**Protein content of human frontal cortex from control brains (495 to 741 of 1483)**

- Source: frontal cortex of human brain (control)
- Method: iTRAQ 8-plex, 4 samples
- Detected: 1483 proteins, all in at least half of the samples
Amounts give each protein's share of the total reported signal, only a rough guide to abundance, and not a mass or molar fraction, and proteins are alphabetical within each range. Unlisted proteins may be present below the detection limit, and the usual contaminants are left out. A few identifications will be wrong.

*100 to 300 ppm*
ACAT2 (Acetyl-CoA acetyltransferase, cytosolic) [Q9BWD1]; ACOT1/ACOT2 (Acyl-coenzyme A thioesterase 1) [Q86TX2]; ACOT13 (Acyl-coenzyme A thioesterase 13) [Q9NPJ3]; ACTBL2 (Beta-actin-like protein 2) [Q562R1]; ACTN2/ACTN3 (Alpha-actinin-2) [P35609]; ACTR2 (Actin-related protein 2) [P61160]; ACTR3 (Actin-related protein 3) [P61158]; AHCYL1 (S-adenosylhomocysteine hydrolase-like protein 1) [O43865]; AK3 (GTP:AMP phosphotransferase AK3, mitochondrial) [Q9UIJ7]; AKAP12 (A-kinase anchor protein 12) [Q02952]; AKR7A2 (Aflatoxin B1 aldehyde reductase member 2) [O43488]; APOE (Apolipoprotein E) [P02649]; APP (Amyloid-beta precursor protein) [P05067]; ARHGAP1 (Rho GTPase-activating protein 1) [Q07960]; ARPC1A (Actin-related protein 2/3 complex subunit 1A) [Q92747]; ARPC3 (Actin-related protein 2/3 complex subunit 3) [O15145]; ASAH1 (Acid ceramidase) [Q13510]; ATIC (Bifunctional purine biosynthesis protein ATIC) [P31939]; ATL1 (Atlastin-1) [Q8WXF7]; ATP1B2 (Sodium/potassium-transporting ATPase subunit beta-2) [P14415]; ATP2A2 (Sarcoplasmic/endoplasmic reticulum calcium ATPase 2) [P16615]; ATP5F1D (ATP synthase F(1) complex subunit delta, mitochondrial) [P30049]; ATP5F1EP2/ATP5F1E (ATP synthase subunit epsilon-like protein, mitochondrial) [Q5VTU8]; ATP5IF1 (ATPase inhibitor, mitochondrial) [Q9UII2]; ATP5MF (ATP synthase F(0) complex subunit f, mitochondrial) [P56134]; ATP6AP1 (V-type proton ATPase subunit S1) [Q15904].
BRK1 (Protein BRICK1) [Q8WUW1]; C1QBP (Complement component 1 Q subcomponent-binding protein, mitochondrial) [Q07021]; C3 (Complement C3) [P01024]; CA1 (Carbonic anhydrase 1) [P00915]; CACYBP (Calcyclin-binding protein) [Q9HB71]; CADPS (Calcium-dependent secretion activator 1) [Q9ULU8]; CALB1 (Calbindin) [P05937]; CAMK2D (Calcium/calmodulin-dependent protein kinase type II subunit delta) [Q13557]; CAMK2G (Calcium/calmodulin-dependent protein kinase type II subunit gamma) [Q13555]; CANX (Calnexin) [P27824]; CAP2 (Adenylyl cyclase-associated protein 2) [P40123]; CAPZA2 (F-actin-capping protein subunit alpha-2) [P47755]; CDC37 (Hsp90 co-chaperone Cdc37) [Q16543]; CHCHD3 (MICOS complex subunit MIC19) [Q9NX63]; CHL1 (Neural cell adhesion molecule L1-like protein) [O00533]; CLIP2 (CAP-Gly domain-containing linker protein 2) [Q9UDT6]; CNRIP1 (CB1 cannabinoid receptor-interacting protein 1) [Q96F85]; COL6A3 (Collagen alpha-3(VI) chain) [P12111]; COTL1 (Coactosin-like protein) [Q14019]; COX4I1 (Cytochrome c oxidase subunit 4 isoform 1, mitochondrial) [P13073]; COX6C (Cytochrome c oxidase subunit 6C) [P09669]; CPLX1 (Complexin-1) [O14810]; CPNE6 (Copine-6) [O95741]; CRIP2 (Cysteine-rich protein 2) [P52943]; CRKL (Crk-like protein) [P46109]; CROCC (Rootletin) [Q5TZA2].
CRYL1 (Lambda-crystallin homolog) [Q9Y2S2]; CRYZ (Quinone oxidoreductase) [Q08257]; DARS1 (Aspartate--tRNA ligase, cytoplasmic) [P14868]; DBN1 (Drebrin) [Q16643]; DCTN1 (Dynactin subunit 1) [Q14203]; DDB1 (DNA damage-binding protein 1) [Q16531]; DDX17 (Probable ATP-dependent RNA helicase DDX17) [Q92841]; DDX3X (ATP-dependent RNA helicase DDX3X) [A0A2R8Y5G6]; DECR1 (2,4-dienoyl-CoA reductase [(3E)-enoyl-CoA-producing], mitochondrial) [Q16698]; DLG2 (Disks large homolog 2) [Q15700]; DLG4 (Disks large homolog 4) [P78352]; DNAJA1 (DnaJ homolog subfamily A member 1) [P31689]; DNAJB2 (DnaJ homolog subfamily B member 2) [P25686]; DYNLL1 (Dynein light chain 1, cytoplasmic) [P63167]; EFHD2 (EF-hand domain-containing protein D2) [Q96C19]; EIF4H (Eukaryotic translation initiation factor 4H) [Q15056]; EIF5A/EIF5AL1 (Eukaryotic translation initiation factor 5A-1) [P63241]; ELOB (Elongin-B) [Q15370]; EPB41L2 (Band 4.1-like protein 2) [O43491]; EPN1 (Epsin-1) [Q9Y6I3]; ERBB4/ERBB2 (Receptor tyrosine-protein kinase erbB-4) [Q15303]; ERP29 (Endoplasmic reticulum resident protein 29) [P30040]; ETFA (Electron transfer flavoprotein subunit alpha, mitochondrial) [P13804]; EXOC3L2 (Exocyst complex component 3-like protein 2) [Q2M3D2]; FABP5 (Fatty acid-binding protein 5) [Q01469]; FARSA (Phenylalanine--tRNA ligase alpha subunit) [Q9Y285].
FASN (Fatty acid synthase) [P49327]; FGA (Fibrinogen alpha chain) [P02671]; FKBP4 (Peptidyl-prolyl cis-trans isomerase FKBP4) [Q02790]; GABARAPL2 (Gamma-aminobutyric acid receptor-associated protein-like 2) [P60520]; GAS7 (Growth arrest-specific protein 7) [O60861]; GET3 (ATPase GET3) [O43681]; GLOD4 (Glyoxalase domain-containing protein 4) [Q9HC38]; GMFB (Glia maturation factor beta) [P60983]; GNAQ (Guanine nucleotide-binding protein G(q) subunit alpha) [P50148]; GNAZ (Guanine nucleotide-binding protein G(z) subunit alpha) [P19086]; GNB2 (Guanine nucleotide-binding protein G(I)/G(S)/G(T) subunit beta-2) [P62879]; GNG3 (Guanine nucleotide-binding protein G(I)/G(S)/G(O) subunit gamma-3) [P63215]; GPHN (Gephyrin) [Q9NQX3]; GRHPR (Glyoxylate reductase/hydroxypyruvate reductase) [Q9UBQ7]; GSR (Glutathione reductase, mitochondrial) [P00390]; GSTM1 (Glutathione S-transferase Mu 1) [P09488]; GYG1 (Glycogenin-1) [P46976]; HADH (Hydroxyacyl-coenzyme A dehydrogenase, mitochondrial) [Q16836]; HAGH (Hydroxyacylglutathione hydrolase, mitochondrial) [Q16775]; HNRNPH3 (Heterogeneous nuclear ribonucleoprotein H3) [P31942]; HNRNPR (Heterogeneous nuclear ribonucleoprotein R) [O43390]; HSD17B10 (3-hydroxyacyl-CoA dehydrogenase type-2) [Q99714]; HSD17B4 (Peroxisomal multifunctional enzyme type 2) [P51659]; HSDL2 (Hydroxysteroid dehydrogenase-like protein 2) [Q6YN16]; HSPA4L (Heat shock 70 kDa protein 4L) [O95757]; ICAM5 (Intercellular adhesion molecule 5) [Q9UMF0].
IGHA1/IGHA2 (Immunoglobulin heavy constant alpha 1) [P01876]; IGHG1 (Immunoglobulin heavy constant gamma 1) [P01857]; IGKC (Immunoglobulin kappa constant) [P01834]; IGSF21 (Immunoglobulin superfamily member 21) [Q96ID5]; IMPA1 (Inositol monophosphatase 1) [P29218]; KIAA0513 (Uncharacterized protein KIAA0513) [O60268]; KIF5B (Kinesin-1 heavy chain) [P33176]; KLC1 (Kinesin light chain 1) [Q07866]; KPNB1 (Importin subunit beta-1) [Q14974]; LANCL1 (Glutathione S-transferase LANCL1) [O43813]; LGALS3 (Galectin-3) [P17931]; LHPP (Phospholysine phosphohistidine inorganic pyrophosphate phosphatase) [Q9H008]; MAG (Myelin-associated glycoprotein) [P20916]; MAPK3 (Mitogen-activated protein kinase 3) [P27361]; MAPRE1 (Microtubule-associated protein RP/EB family member 1) [Q15691]; MATR3 (Matrin-3) [P43243]; ME1 (NADP-dependent malic enzyme) [P48163]; ME3 (NADP-dependent malic enzyme, mitochondrial) [Q16798]; MGST3 (Glutathione S-transferase 3, mitochondrial) [O14880]; MT-CO2 (Cytochrome c oxidase subunit 2) [P00403]; MTHFD1 (C-1-tetrahydrofolate synthase, cytoplasmic) [P11586]; MTX2 (Metaxin-2) [O75431]; MYH11 (Myosin-11) [P35749]; MYL12A/MYL12B (Myosin regulatory light chain 12A) [P19105]; NAXD (ATP-dependent (S)-NAD(P)H-hydrate dehydratase) [Q8IW45]; NAXE (NAD(P)H-hydrate epimerase) [Q8NCW5].
NCALD (Neurocalcin-delta) [P61601]; NCAM2 (Neural cell adhesion molecule 2) [O15394]; NDRG3 (Protein NDRG3) [Q9UGV2]; NDRG4 (Protein NDRG4) [Q9ULP0]; NDUFA4 (Cytochrome c oxidase subunit NDUFA4) [O00483]; NDUFA5 (NADH dehydrogenase [ubiquinone] 1 alpha subcomplex subunit 5) [Q16718]; NDUFA9 (NADH dehydrogenase [ubiquinone] 1 alpha subcomplex subunit 9, mitochondrial) [Q16795]; NDUFB10 (NADH dehydrogenase [ubiquinone] 1 beta subcomplex subunit 10) [O96000]; NDUFB4 (NADH dehydrogenase [ubiquinone] 1 beta subcomplex subunit 4) [O95168]; NDUFS2 (NADH dehydrogenase [ubiquinone] iron-sulfur protein 2, mitochondrial) [O75306]; NDUFS3 (NADH dehydrogenase [ubiquinone] iron-sulfur protein 3, mitochondrial) [O75489]; NDUFS4 (NADH dehydrogenase [ubiquinone] iron-sulfur protein 4, mitochondrial) [O43181]; NDUFS8 (NADH dehydrogenase [ubiquinone] iron-sulfur protein 8, mitochondrial) [O00217]; NDUFV2 (NADH dehydrogenase [ubiquinone] flavoprotein 2, mitochondrial) [P19404]; NEDD8 (Ubiquitin-like protein NEDD8) [Q15843]; NIPSNAP2 (Protein NipSnap homolog 2) [O75323]; NNT (NAD(P) transhydrogenase, mitochondrial) [Q13423]; NONO (Non-POU domain-containing octamer-binding protein) [Q15233]; NRAS/HRAS (GTPase NRas) [P01111]; NSFL1C (NSFL1 cofactor p47) [Q9UNZ2]; NUDC (Nuclear migration protein nudC) [Q9Y266]; NUTF2 (Nuclear transport factor 2) [P61970]; OPCML (Opioid-binding protein/cell adhesion molecule) [Q14982]; PAFAH1B2 (Platelet-activating factor acetylhydrolase IB subunit alpha2) [P68402]; PDIA6 (Protein disulfide-isomerase A6) [Q15084]; PEA15 (Astrocytic phosphoprotein PEA-15) [Q15121].
PFDN6 (Prefoldin subunit 6) [O15212]; PFKL (ATP-dependent 6-phosphofructokinase, liver type) [P17858]; PGM2L1 (Glucose 1,6-bisphosphate synthase) [Q6PCE3]; PHF24 (PHD finger protein 24) [Q9UPV7]; PHYHIP (Phytanoyl-CoA hydroxylase-interacting protein) [Q92561]; PIN1 (Peptidyl-prolyl cis-trans isomerase NIMA-interacting 1) [Q13526]; PLS3 (Plastin-3) [P13797]; PMP2 (Myelin P2 protein) [P02689]; PPA1 (Inorganic pyrophosphatase) [Q15181]; PPIB (Peptidyl-prolyl cis-trans isomerase B) [P23284]; PPP1CB (Serine/threonine-protein phosphatase PP1-beta catalytic subunit) [P62140]; PPP2CA/PPP2CB (Serine/threonine-protein phosphatase 2A catalytic subunit alpha isoform) [P67775]; PPP2R5D (Serine/threonine-protein phosphatase 2A 56 kDa regulatory subunit delta isoform) [Q14738]; PREP (Prolyl endopeptidase) [P48147]; PRKACB (cAMP-dependent protein kinase catalytic subunit beta) [P22694]; PRKAR2A (cAMP-dependent protein kinase type II-alpha regulatory subunit) [P13861]; PRKAR2B (cAMP-dependent protein kinase type II-beta regulatory subunit) [P31323]; PRPS1 (Ribose-phosphate pyrophosphokinase 1) [P60891]; PRXL2A (Peroxiredoxin-like 2A) [Q9BRX8]; PSMA1 (Proteasome subunit alpha type-1) [P25786]; PSMA3 (Proteasome subunit alpha type-3) [P25788]; PSMB7 (Proteasome subunit beta type-7) [Q99436]; PSMD2 (26S proteasome non-ATPase regulatory subunit 2) [Q13200]; PSMD6 (26S proteasome non-ATPase regulatory subunit 6) [Q15008]; PTGES3 (Prostaglandin E synthase 3) [Q15185]; PTPN11 (Tyrosine-protein phosphatase non-receptor type 11) [Q06124].
RAB10 (Ras-related protein Rab-10) [P61026]; RAB21 (Ras-related protein Rab-21) [Q9UL25]; RAB35/RAB30 (Ras-related protein Rab-35) [Q15286]; RAB5C (Ras-related protein Rab-5C) [P51148]; RAD23B (UV excision repair protein RAD23 homolog B) [P54727]; RALB/RALA (Ras-related protein Ral-B) [P11234]; RAP1B/RAP1BL/RAP1A (Ras-related protein Rap-1b) [P61224]; RAP2B (Ras-related protein Rap-2b) [P61225]; RCN1 (Reticulocalbin-1) [Q15293]; RGS7 (Regulator of G-protein signaling 7) [P49802]; RNH1 (Ribonuclease inhibitor) [P13489]; RPL12 (Large ribosomal subunit protein uL11) [P30050]; RPL5 (Large ribosomal subunit protein uL18) [P46777]; RPLP0/RPLP0P6 (Large ribosomal subunit protein uL10) [P05388]; RPS10 (Small ribosomal subunit protein eS10) [P46783]; RPS3 (Small ribosomal subunit protein uS3) [P23396]; RPS4X (Small ribosomal subunit protein eS4, X isoform) [P62701]; RPS7 (Small ribosomal subunit protein eS7) [P62081]; RTCB (RNA-splicing ligase RtcB homolog) [Q9Y3I0]; S100A1 (Protein S100-A1) [P23297]; SDHA (Succinate dehydrogenase [ubiquinone] flavoprotein subunit, mitochondrial) [P31040]; SFXN3 (Sideroflexin-3) [Q9BWM7]; SIRT2 (NAD-dependent protein deacetylase sirtuin-2) [Q8IXJ6]; SLC12A5 (Solute carrier family 12 member 5) [Q9H2X9]; SLC25A11 (Mitochondrial 2-oxoglutarate/malate carrier protein) [Q02978]; SLC25A12 (Electrogenic aspartate/glutamate antiporter SLC25A12, mitochondrial) [O75746].
SLC25A22 (Mitochondrial glutamate carrier 1) [Q9H936]; SLC25A5 (ADP/ATP translocase 2) [P05141]; SLC2A3/SLC2A14 (Solute carrier family 2, facilitated glucose transporter member 3) [P11169]; SLC8A2 (Sodium/calcium exchanger 2) [Q9UPR5]; SNRPN/SNRPB (Small nuclear ribonucleoprotein-associated protein N) [P63162]; SNX6 (Sorting nexin-6) [Q9UNH7]; SRSF1 (Serine/arginine-rich splicing factor 1) [Q07955]; STRAP (Serine-threonine kinase receptor-associated protein) [Q9Y3F4]; SYNGR1 (Synaptogyrin-1) [O43759]; SYNJ1 (Synaptojanin-1) [O43426]; TBCB (Tubulin-folding cofactor B) [Q99426]; TFG (Protein TFG) [Q92734]; TINAGL1 (Tubulointerstitial nephritis antigen-like) [Q9GZM7]; TLN1 (Talin-1) [Q9Y490]; TLN2 (Talin-2) [Q9Y4G6]; TOLLIP (Toll-interacting protein) [Q9H0E2]; TOM1L2 (TOM1-like protein 2) [Q6ZVM7]; TPD52 (Tumor protein D52) [P55327]; TPPP3 (Tubulin polymerization-promoting protein family member 3) [Q9BW30]; TPRG1L (Tumor protein p63-regulated gene 1-like protein) [Q5T0D9]; TRIM2 (Tripartite motif-containing protein 2) [Q9C040]; TSC22D4 (TSC22 domain family protein 4) [Q9Y3Q8]; TSG101 (Tumor susceptibility gene 101 protein) [Q99816]; TUBA8 (Tubulin alpha-8 chain) [Q9NY65]; TWF2 (Twinfilin-2) [Q6IBS0]; UQCRQ (Cytochrome b-c1 complex subunit 8) [O14949].
VAPA (Vesicle-associated membrane protein-associated protein A) [Q9P0L0]; VAT1L (Synaptic vesicle membrane protein VAT-1 homolog-like) [Q9HCJ6]; VPS26B (Vacuolar protein sorting-associated protein 26B) [Q4G0F5]; VPS35 (Vacuolar protein sorting-associated protein 35) [Q96QK1]; WARS1 (Tryptophan--tRNA ligase, cytoplasmic) [P23381]; WASF1 (Actin-binding protein WASF1) [Q92558]; WBP2 (WW domain-binding protein 2) [Q969T9]; WDR1 (WD repeat-containing protein 1) [O75083]; WDR37 (WD repeat-containing protein 37) [Q9Y2I8]; WDR7 (WD repeat-containing protein 7) [Q9Y4E6]; XRCC5 (X-ray repair cross-complementing protein 5) [P13010]; YWHAB (14-3-3 protein beta/alpha) [P31946]; YWHAQ (14-3-3 protein theta) [P27348].